# Immunoglobulin superfamily member 8 (IGSF8) in Macaca mulatta [F6V1H3]

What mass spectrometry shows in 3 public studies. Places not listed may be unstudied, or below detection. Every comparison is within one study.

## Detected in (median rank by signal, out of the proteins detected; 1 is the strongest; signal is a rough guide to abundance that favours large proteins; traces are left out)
• hypothalamus  rank 210 of 6100 (1 study)
• superior temporal gyrus  rank 220 of 6000 (1 study)
• frontal pole  rank 230 of 6000 (1 study)
• supramarginal gyrus  rank 260 of 6200 (1 study)
• entorhinal cortex  rank 200 of 1300 (1 study)
• cerebrospinal fluid  rank 200 of 750 (1 study)
• primary visual cortex  rank 250 of 1200 (1 study)
• dorsolateral prefrontal cortex  rank 250 of 1100 (1 study)
• carotid artery  rank 1900 of 4500 (1 study)
• ovary  rank 3000 of 4400 (1 study)
• fallopian tube  rank 4400 of 6400 (1 study)
• thymus  rank 4700 of 6800 (1 study)
• adrenal gland  rank 4900 of 7100 (1 study)